Methylthioribulose-1-phosphate dehydratase (mde-1) in Neurospora crassa

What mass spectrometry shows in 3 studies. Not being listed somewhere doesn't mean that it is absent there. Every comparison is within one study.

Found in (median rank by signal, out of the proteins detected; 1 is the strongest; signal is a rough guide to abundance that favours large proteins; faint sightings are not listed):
- mycelium: no. 1600 of 3600 (1 study)
- cultured cells: no. 1600 of 3200 (2 studies, 1600 to 1700)
- conidia: no. 2100 of 3600 (1 study)